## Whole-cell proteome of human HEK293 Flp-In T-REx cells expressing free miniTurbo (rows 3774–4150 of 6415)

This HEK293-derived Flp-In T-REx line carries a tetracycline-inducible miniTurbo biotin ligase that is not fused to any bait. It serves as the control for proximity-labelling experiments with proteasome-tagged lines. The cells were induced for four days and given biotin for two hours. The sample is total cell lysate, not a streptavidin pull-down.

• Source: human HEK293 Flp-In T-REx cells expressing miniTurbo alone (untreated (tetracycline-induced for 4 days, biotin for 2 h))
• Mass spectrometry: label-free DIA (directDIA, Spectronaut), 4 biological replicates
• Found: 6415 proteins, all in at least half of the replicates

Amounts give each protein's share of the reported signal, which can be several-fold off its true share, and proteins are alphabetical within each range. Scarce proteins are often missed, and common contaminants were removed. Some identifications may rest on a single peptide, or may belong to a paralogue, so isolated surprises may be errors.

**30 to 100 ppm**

| symbol | name |
| --- | --- |
| ABAT | 4-aminobutyrate aminotransferase, mitochondrial |
| ABCF3 | ATP-binding cassette sub-family F member 3 |
| ABI2 | Abl interactor 2 |
| ABRAXAS2 | BRISC complex subunit Abraxas 2 |
| ABT1 | Activator of basal transcription 1 |
| ACACB | Acetyl-CoA carboxylase 2 |
| ACAD9 | Complex I assembly factor ACAD9, mitochondrial |
| ACBD6 | Acyl-CoA-binding domain-containing protein 6 |
| ACP6 | Lysophosphatidic acid phosphatase type 6 |
| ACTR1B | Beta-centractin |
| ADD2 | Beta-adducin |
| ADIPOR1 | Adiponectin receptor protein 1 |
| AGPAT3 | 1-acyl-sn-glycerol-3-phosphate acyltransferase gamma |
| AKAP1 | A-kinase anchor protein 1, mitochondrial |
| AKAP17A | A-kinase anchor protein 17A |
| ALAD | Delta-aminolevulinic acid dehydratase |
| AMFR | E3 ubiquitin-protein ligase AMFR |
| ANAPC1 | Anaphase-promoting complex subunit 1 |
| ANGEL2 | Protein angel homolog 2 |
| ANKHD1 | Ankyrin repeat and KH domain-containing protein 1 |
| ANKRD52 | Serine/threonine-protein phosphatase 6 regulatory ankyrin repeat subunit C |
| ANO6 | Anoctamin-6 |
| AP1G2 | AP-1 complex subunit gamma-like 2 |
| APAF1 | Apoptotic protease-activating factor 1 |
| APBB1 | Amyloid beta precursor protein binding family B member 1 |
| APP | Amyloid-beta precursor protein |
| ARAP1 | Arf-GAP with Rho-GAP domain, ANK repeat and PH domain-containing protein 1 |
| ARG2 | Arginase-2, mitochondrial |
| ARHGEF1 | Rho guanine nucleotide exchange factor 1 |
| ARIH2 | E3 ubiquitin-protein ligase ARIH2 |
| ARL15 | ADP-ribosylation factor-like protein 15 |
| ARL6 | ADP-ribosylation factor-like protein 6 |
| ARMC8 | Armadillo repeat-containing protein 8 |
| ASB3 | Ankyrin repeat and SOCS box protein 3 |
| ATG9A | Autophagy-related protein 9A |
| ATP6V0A2 | V-type proton ATPase 116 kDa subunit a 2 |
| AVEN | Cell death regulator Aven |
| B4GAT1 | Beta-1,4-glucuronyltransferase 1 |
| BCAS3 | BCAS3 microtubule associated cell migration factor |
| BICD2 | Protein bicaudal D homolog 2 |
| BIRC6 | Dual E2 ubiquitin-conjugating enzyme/E3 ubiquitin-protein ligase BIRC6 |
| BLOC1S5 | Biogenesis of lysosome-related organelles complex 1 subunit 5 |
| BORCS5 | BLOC-1-related complex subunit 5 |
| BRD4 | Bromodomain-containing protein 4 |
| C17orf75 | Protein Njmu-R1 |
| CASTOR2 | Cytosolic arginine sensor for mTORC1 subunit 2 |
| CCDC51 | Mitochondrial potassium channel |
| CCZ1B/CCZ1 | Vacuolar fusion protein CCZ1 homolog B |
| CD99 | CD99 antigen |
| CDC25C | M-phase inducer phosphatase 3 |
| CDC26 | Anaphase-promoting complex subunit CDC26 |
| CDC40 | Pre-mRNA-processing factor 17 |
| CENPV | Centromere protein V |
| CERS1 | Ceramide synthase 1 |
| CERT1 | Ceramide transfer protein |
| CHPT1 | Cholinephosphotransferase 1 |
| CLIP1 | CAP-Gly domain-containing linker protein 1 |
| CLN5 | Bis(monoacylglycero)phosphate synthase CLN5 |
| CLYBL | Citramalyl-CoA lyase, mitochondrial |
| CMC1 | COX assembly mitochondrial protein homolog |
| CNNM3 | Metal transporter CNNM3 |
| COA7 | Cytochrome c oxidase assembly factor 7 |
| COG1 | Conserved oligomeric Golgi complex subunit 1 |
| COG3 | Conserved oligomeric Golgi complex subunit 3 |
| COMMD5 | COMM domain-containing protein 5 |
| COX16 | Cytochrome c oxidase assembly protein COX16 homolog, mitochondrial |
| CPNE8 | Copine-8 |
| CRBN | Protein cereblon |
| CTSA | Lysosomal protective protein |
| CTU1 | Cytoplasmic tRNA 2-thiolation protein 1 |
| CWC22 | Pre-mRNA-splicing factor CWC22 homolog |
| CYFIP2 | Cytoplasmic FMR1-interacting protein 2 |
| D2HGDH | D-2-hydroxyglutarate dehydrogenase, mitochondrial |
| DCAF1 | DDB1- and CUL4-associated factor 1 |
| DCAF16 | DDB1- and CUL4-associated factor 16 |
| DCP1A | mRNA-decapping enzyme 1A |
| DCP1B | mRNA-decapping enzyme 1B |
| DDB2 | DNA damage-binding protein 2 |
| DDX10 | Probable ATP-dependent RNA helicase DDX10 |
| DDX49 | Probable ATP-dependent RNA helicase DDX49 |
| DHX29 | ATP-dependent RNA helicase DHX29 |
| DHX38 | Pre-mRNA-splicing factor ATP-dependent RNA helicase PRP16 |
| DHX8 | ATP-dependent RNA helicase DHX8 |
| DICER1 | Endoribonuclease Dicer |
| DLGAP5 | Disks large-associated protein 5 |
| DNAJC3 | DnaJ homolog subfamily C member 3 |
| DNTTIP1 | Deoxynucleotidyltransferase terminal-interacting protein 1 |
| DPH6 | Diphthine--ammonia ligase |
| DSCC1 | Sister chromatid cohesion protein DCC1 |
| DTL | Denticleless protein homolog |
| DTWD2 | tRNA-uridine aminocarboxypropyltransferase 2 |
| DYNC1LI2 | Cytoplasmic dynein 1 light intermediate chain 2 |
| EARS2 | Nondiscriminating glutamyl-tRNA synthetase EARS2, mitochondrial |
| EDEM3 | ER degradation-enhancing alpha-mannosidase-like protein 3 |
| EDRF1 | Erythroid differentiation-related factor 1 |
| EED | Polycomb protein EED |
| EHMT1 | Histone-lysine N-methyltransferase EHMT1 |
| EIF4EBP2 | Eukaryotic translation initiation factor 4E-binding protein 2 |
| EIF4ENIF1 | Eukaryotic translation initiation factor 4E transporter |
| EMC9 | ER membrane protein complex subunit 9 |
| EML1 | Echinoderm microtubule-associated protein-like 1 |
| EML2 | Echinoderm microtubule-associated protein-like 2 |
| EPM2AIP1 | EPM2A-interacting protein 1 |
| ERCC2 | General transcription and DNA repair factor IIH helicase subunit XPD |
| ESPL1 | Separin |
| EXOC3 | Exocyst complex component 3 |
| EXT2 | Exostosin-2 |
| FAM168A | Protein FAM168A |
| FAM241B | Protein FAM241B |
| FAM32A | Protein FAM32A |
| FAM98C | Protein FAM98C |
| FASTKD5 | FAST kinase domain-containing protein 5, mitochondrial |
| FBXL20 | F-box/LRR-repeat protein 20 |
| FERMT2 | Fermitin family homolog 2 |
| FHOD1 | FH1/FH2 domain-containing protein 1 |
| FKBP5 | Peptidyl-prolyl cis-trans isomerase FKBP5 |
| FNBP1 | Formin-binding protein 1 |
| FNBP1L | Formin-binding protein 1-like |
| FOXK2 | Forkhead box protein K2 |
| FTH1 | Ferritin heavy chain |
| GABARAPL2 | Gamma-aminobutyric acid receptor-associated protein-like 2 |
| GALM | Galactose mutarotase |
| GCAT | 2-amino-3-ketobutyrate coenzyme A ligase, mitochondrial |
| GCFC2 | Intron Large complex component GCFC2 |
| GFM2 | Ribosome-releasing factor 2, mitochondrial |
| GK | Glycerol kinase |
| GLB1L2 | Beta-galactosidase-1-like protein 2 |
| GNA13 | Guanine nucleotide-binding protein subunit alpha-13 |
| GNL3L | Guanine nucleotide-binding protein-like 3-like protein |
| GNPAT | Dihydroxyacetone phosphate acyltransferase |
| GOLGA2 | Golgin subfamily A member 2 |
| GRAMD1A | Protein Aster-A |
| GRB10 | Growth factor receptor-bound protein 10 |
| GSK3B | Glycogen synthase kinase-3 beta |
| GSPT2 | Eukaryotic peptide chain release factor GTP-binding subunit ERF3B |
| GTF2E2 | Transcription initiation factor IIE subunit beta |
| GTF3C2 | General transcription factor 3C polypeptide 2 |
| GUK1 | Guanylate kinase |
| GUSB | Beta-glucuronidase |
| HAUS2 | HAUS augmin-like complex subunit 2 |
| HAUS4 | HAUS augmin-like complex subunit 4 |
| HAUS6 | HAUS augmin-like complex subunit 6 |
| HAUS7 | HAUS augmin-like complex subunit 7 |
| HDAC6 | Protein deacetylase HDAC6 |
| HEATR1 | HEAT repeat-containing protein 1 |
| HMCES | Abasic site processing protein HMCES |
| HMMR | Hyaluronan mediated motility receptor |
| HNRNPC | Heterogeneous nuclear ribonucleoproteins C1/C2 |
| HNRNPLL | Heterogeneous nuclear ribonucleoprotein L-like |
| HOOK1 | Protein Hook homolog 1 |
| HOXA10 | Homeobox protein Hox-A10 |
| HOXB9 | Homeobox protein Hox-B9 |
| HS2ST1 | Heparan sulfate 2-O-sulfotransferase 1 |
| ID4 | DNA-binding protein inhibitor ID-4 |
| INTS11 | Integrator complex subunit 11 |
| INTS14 | Integrator complex subunit 14 |
| INTS7 | Integrator complex subunit 7 |
| IPO8 | Importin-8 |
| IQCB1 | IQ calmodulin-binding motif-containing protein 1 |
| IRF2BPL | Probable E3 ubiquitin-protein ligase IRF2BPL |
| ITGA1 | Integrin alpha-1 |
| ITGA2 | Integrin alpha-2 |
| ITPK1 | Inositol-tetrakisphosphate 1-kinase |
| KBTBD6 | Kelch repeat and BTB domain-containing protein 6 |
| KIAA1143 | Uncharacterized protein KIAA1143 |
| KIF1B | Kinesin-like protein KIF1B |
| KIF23 | Kinesin-like protein KIF23 |
| KLC4 | Kinesin light chain 4 |
| KTI12 | Protein KTI12 homolog |
| KYAT1 | Kynurenine--oxoglutarate transaminase 1 |
| L1RE1 | LINE-1 retrotransposable element ORF1 protein |
| LACTB | Serine beta-lactamase-like protein LACTB, mitochondrial |
| LAGE3 | EKC/KEOPS complex subunit LAGE3 |
| LENG1 | Leukocyte receptor cluster member 1 |
| LIN9 | Protein lin-9 homolog |
| LONP2 | Lon protease homolog 2, peroxisomal |
| MAN1A1 | Mannosyl-oligosaccharide 1,2-alpha-mannosidase IA |
| MANEAL | Glycoprotein endo-alpha-1,2-mannosidase-like protein |
| MAOA | Amine oxidase [flavin-containing] A |
| MAP7D3 | MAP7 domain-containing protein 3 |
| MCL1 | Induced myeloid leukemia cell differentiation protein Mcl-1 |
| MCU | Calcium uniporter protein, mitochondrial |
| MECR | Enoyl-[acyl-carrier-protein] reductase, mitochondrial |
| MED9 | Mediator of RNA polymerase II transcription subunit 9 |
| MELK | Maternal embryonic leucine zipper kinase |
| METTL2B | tRNA N(3)-cytidine methyltransferase METTL2B |
| MGME1 | Mitochondrial genome maintenance exonuclease 1 |
| MICU1 | Calcium uptake protein 1, mitochondrial |
| MICU2 | Calcium uptake protein 2, mitochondrial |
| MKRN2 | E3 ubiquitin-protein ligase makorin-2 |
| MND1 | Meiotic nuclear division protein 1 homolog |
| MORC3 | MORC family CW-type zinc finger protein 3 |
| MPV17L2 | Mpv17-like protein 2 |
| MRM3 | rRNA methyltransferase 3, mitochondrial |
| MRPL33 | Large ribosomal subunit protein bL33m |
| MT-ND5 | NADH-ubiquinone oxidoreductase chain 5 |
| MTMR2 | Phosphatidylinositol-3,5-bisphosphate 3-phosphatase MTMR2 |
| MTO1 | 5-taurinomethyluridine-[tRNA] synthase subunit MTO1, mitochondrial |
| MTR | Methionine synthase |
| MVK | Mevalonate kinase |
| MYL6B | Myosin light chain 6B |
| NAA35 | N-alpha-acetyltransferase 35, NatC auxiliary subunit |
| NADK | NAD kinase |
| NAPG | Gamma-soluble NSF attachment protein |
| NCAPD3 | Condensin-2 complex subunit D3 |
| NDC80 | Kinetochore protein NDC80 homolog |
| NDUFA6 | NADH dehydrogenase [ubiquinone] 1 alpha subcomplex subunit 6 |
| NDUFAF1 | Complex I intermediate-associated protein 30, mitochondrial |
| NDUFB7 | NADH dehydrogenase [ubiquinone] 1 beta subcomplex subunit 7 |
| NEDD1 | Protein NEDD1 |
| NEFL | Neurofilament light polypeptide |
| NHERF2 | Na(+)/H(+) exchange regulatory cofactor NHE-RF2 |
| NMD3 | 60S ribosomal export protein NMD3 |
| NME6 | Nucleoside diphosphate kinase 6 |
| NOL6 | Nucleolar protein 6 |
| NR2F6 | Nuclear receptor subfamily 2 group F member 6 |
| NRCAM | Neuronal cell adhesion molecule |
| NSMCE4A | Non-structural maintenance of chromosomes element 4 homolog A |
| NSUN5 | 28S rRNA (cytosine-C(5))-methyltransferase |
| NT5C3A | Cytosolic 5'-nucleotidase 3A |
| NUDT16 | U8 snoRNA-decapping enzyme |
| NUSAP1 | Nucleolar and spindle-associated protein 1 |
| OARD1 | ADP-ribose glycohydrolase OARD1 |
| OSBPL11 | Oxysterol-binding protein-related protein 11 |
| PAK1 | Serine/threonine-protein kinase PAK 1 |
| PALLD | Palladin |
| PCCB | Propionyl-CoA carboxylase beta chain, mitochondrial |
| PCGF1 | Polycomb group RING finger protein 1 |
| PCK2 | Phosphoenolpyruvate carboxykinase [GTP], mitochondrial |
| PCYOX1L | Prenylcysteine oxidase 1-like |
| PDXDC1 | Pyridoxal-dependent decarboxylase domain-containing protein 1 |
| PEX14 | Peroxisomal membrane protein PEX14 |
| PFKFB3 | 6-phosphofructo-2-kinase/fructose-2,6-bisphosphatase 3 |
| PGK2 | Phosphoglycerate kinase 2 |
| PHACTR4 | Phosphatase and actin regulator 4 |
| PHF10 | PHD finger protein 10 |
| PHKA1 | Phosphorylase b kinase regulatory subunit alpha, skeletal muscle isoform |
| PHKB | Phosphorylase b kinase regulatory subunit beta |
| PI4KA | Phosphatidylinositol 4-kinase alpha |
| PI4KB | Phosphatidylinositol 4-kinase beta |
| PLEC | Plectin |
| PLK1 | Serine/threonine-protein kinase PLK1 |
| POLB | DNA polymerase beta |
| POLE | DNA polymerase epsilon catalytic subunit A |
| POLR2A | DNA-directed RNA polymerase II subunit RPB1 |
| POLR3C | DNA-directed RNA polymerase III subunit RPC3 |
| POLR3D | DNA-directed RNA polymerase III subunit RPC4 |
| POMGNT2 | Protein O-linked-mannose beta-1,4-N-acetylglucosaminyltransferase 2 |
| POU2F1 | POU domain, class 2, transcription factor 1 |
| PPFIA1 | Liprin-alpha-1 |
| PPIL2 | RING-type E3 ubiquitin-protein ligase PPIL2 |
| PPM1B | Protein phosphatase 1B |
| PPM1H | Protein phosphatase 1H |
| PPP2R5A | Serine/threonine-protein phosphatase 2A 56 kDa regulatory subunit alpha isoform |
| PPP4R1 | Serine/threonine-protein phosphatase 4 regulatory subunit 1 |
| PRC1 | Protein regulator of cytokinesis 1 |
| PRKAA2 | 5'-AMP-activated protein kinase catalytic subunit alpha-2 |
| PRPF39 | Pre-mRNA-processing factor 39 |
| PTPMT1 | Phosphatidylglycerophosphatase and protein-tyrosine phosphatase 1 |
| PTPN2 | Tyrosine-protein phosphatase non-receptor type 2 |
| PTPRF | Receptor-type tyrosine-protein phosphatase F |
| QPCTL | Glutaminyl-peptide cyclotransferase-like protein |
| RABGEF1 | Rab5 GDP/GTP exchange factor |
| RAD51C | DNA repair protein RAD51 homolog 3 |
| RAD54B | DNA repair and recombination protein RAD54B |
| RAD9A | Cell cycle checkpoint control protein RAD9A |
| RARS2 | Probable arginine--tRNA ligase, mitochondrial |
| RASA1 | Ras GTPase-activating protein 1 |
| RBM33 | RNA-binding protein 33 |
| RCOR1 | REST corepressor 1 |
| REPIN1 | DNA-binding protein REPIN1 |
| REPS1 | RalBP1-associated Eps domain-containing protein 1 |
| RETSAT | All-trans-retinol 13,14-reductase |
| REXO4 | RNA exonuclease 4 |
| RING1 | E3 ubiquitin-protein ligase RING1 |
| RIOK1 | Serine/threonine-protein kinase RIO1 |
| RNASET2 | Ribonuclease T2 |
| RNF113A | E3 ubiquitin-protein ligase RNF113A |
| RNF14 | E3 ubiquitin-protein ligase RNF14 |
| RNF187 | E3 ubiquitin-protein ligase RNF187 |
| RNF2 | E3 ubiquitin-protein ligase RING2 |
| RPL26L1 | Ribosomal protein uL24-like |
| RPTOR | Regulatory-associated protein of mTOR |
| RPUSD2 | Pseudouridylate synthase RPUSD2 |
| RRM2B | Ribonucleoside-diphosphate reductase subunit M2 B |
| RSRC1 | Serine/Arginine-related protein 53 |
| RTF2 | Replication termination factor 2 |
| SAMD1 | Sterile alpha motif domain-containing protein 1 |
| SDHAF2 | Succinate dehydrogenase assembly factor 2, mitochondrial |
| SEC61A2 | Protein transport protein Sec61 subunit alpha isoform 2 |
| SETD7 | Histone-lysine N-methyltransferase SETD7 |
| SH3GL2 | Endophilin-A1 |
| SHOC2 | Leucine-rich repeat protein SHOC-2 |
| SIL1 | Nucleotide exchange factor SIL1 |
| SLC19A1 | Reduced folate transporter |
| SLC1A4 | Neutral amino acid transporter A |
| SLC7A2 | Cationic amino acid transporter 2 |
| SNIP1 | Smad nuclear-interacting protein 1 |
| SORBS3 | Vinexin |
| SRBD1 | S1 RNA-binding domain-containing protein 1 |
| STK25 | Serine/threonine-protein kinase 25 |
| STRIP1 | Striatin-interacting protein 1 |
| STX10 | Syntaxin-10 |
| STX16 | Syntaxin-16 |
| STX6 | Syntaxin-6 |
| SUMO3 | Small ubiquitin-related modifier 3 |
| SUZ12 | Polycomb protein SUZ12 |
| SZRD1 | SUZ RNA-binding domain-containing |
| TACC1 | Transforming acidic coiled-coil-containing protein 1 |
| TATDN3 | Deoxyribonuclease TATDN3 |
| TBK1 | Serine/threonine-protein kinase TBK1 |
| TBL1XR1 | F-box-like/WD repeat-containing protein TBL1XR1 |
| TEFM | Transcription elongation factor, mitochondrial |
| THNSL1 | Threonine synthase-like 1 |
| THOC7 | THO complex subunit 7 |
| THTPA | Thiamine-triphosphatase |
| THUMPD1 | THUMP domain-containing protein 1 |
| THYN1 | Thymocyte nuclear protein 1 |
| TJAP1 | Tight junction-associated protein 1 |
| TLN2 | Talin-2 |
| TMBIM6 | Bax inhibitor 1 |
| TMEM147 | BOS complex subunit TMEM147 |
| TMEM161A | Transmembrane protein 161A |
| TMEM222 | Transmembrane protein 222 |
| TMEM245 | Transmembrane protein 245 |
| TMEM50B | Transmembrane protein 50B |
| TNFRSF10B | Tumor necrosis factor receptor superfamily member 10B |
| TOM1L2 | TOM1-like protein 2 |
| TOR1AIP2 | Torsin-1A-interacting protein 2, isoform IFRG15 |
| TOX4 | TOX high mobility group box family member 4 |
| TP53BP1 | TP53-binding protein 1 |
| TP53BP2 | Apoptosis-stimulating of p53 protein 2 |
| TSEN2 | tRNA-splicing endonuclease subunit Sen2 |
| TSPYL1 | Testis-specific Y-encoded-like protein 1 |
| TTC5 | Tetratricopeptide repeat protein 5 |
| TTK | Dual specificity protein kinase TTK |
| TTL | Tubulin--tyrosine ligase |
| TUBB3 | Tubulin beta-3 chain |
| TXNDC16 | Thioredoxin domain-containing protein 16 |
| TYSND1 | Peroxisomal leader peptide-processing protease |
| UBL7 | Ubiquitin-like protein 7 |
| UCKL1 | Uridine-cytidine kinase-like 1 |
| ULK3 | Serine/threonine-protein kinase ULK3 |
| UPF2 | Regulator of nonsense transcripts 2 |
| URB2 | Unhealthy ribosome biogenesis protein 2 homolog |
| USP9Y | Ubiquitin carboxyl-terminal hydrolase 9Y |
| UTP15 | U3 small nucleolar RNA-associated protein 15 homolog |
| UTP18 | U3 small nucleolar RNA-associated protein 18 homolog |
| UTP4 | U3 small nucleolar RNA-associated protein 4 homolog |
| VAC14 | Protein VAC14 homolog |
| VANGL1 | Vang-like protein 1 |
| VARS2 | Valine--tRNA ligase, mitochondrial |
| VPS33A | Vacuolar protein sorting-associated protein 33A |
| VPS33B | Vacuolar protein sorting-associated protein 33B |
| VTI1B | Vesicle transport through interaction with t-SNAREs homolog 1B |
| WAPL | Wings apart-like protein homolog |
| WARS2 | Tryptophan--tRNA ligase, mitochondrial |
| WASHC4 | WASH complex subunit 4 |
| WDFY1 | WD repeat and FYVE domain-containing protein 1 |
| WDHD1 | WD repeat and HMG-box DNA-binding protein 1 |
| WDR11 | WD repeat-containing protein 11 |
| WDR3 | WD repeat-containing protein 3 |
| WDR33 | pre-mRNA 3' end processing protein WDR33 |
| WDR4 | tRNA (guanine-N(7)-)-methyltransferase non-catalytic subunit WDR4 |
| WIPF2 | WAS/WASL-interacting protein family member 2 |
| XIAP | E3 ubiquitin-protein ligase XIAP |
| XRCC3 | DNA repair protein XRCC3 |
| XRN1 | 5'-3' exoribonuclease 1 |
| YAP1 | Transcriptional coactivator YAP1 |
| YES1 | Tyrosine-protein kinase Yes |
| YTHDC1 | YTH domain-containing protein 1 |
| ZC3H7B | Zinc finger CCCH domain-containing protein 7B |
| ZDHHC17 | Palmitoyltransferase ZDHHC17 |
| ZFPL1 | Zinc finger protein-like 1 |
| ZFYVE21 | Zinc finger FYVE domain-containing protein 21 |
| ZNF687 | Zinc finger protein 687 |
| ZNF768 | Zinc finger protein 768 |